Title: Zea mays B4FPA0 (Alpha/beta-Hydrolases superfamily protein)

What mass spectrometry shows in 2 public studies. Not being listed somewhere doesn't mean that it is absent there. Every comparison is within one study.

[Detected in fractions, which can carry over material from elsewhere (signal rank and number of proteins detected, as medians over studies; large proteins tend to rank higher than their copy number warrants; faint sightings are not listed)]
• root apoplast, apoplastic fluid: rank 240 of 1200 (1 study)
• leaf, depleted of abundant proteins: rank 380 of 2100 (1 study)

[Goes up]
• RuBisCO-depleted leaf extracts of maize inbred B73 | drought (10 days) vs well-watered, in inbred B73 | 2.2x (n=3)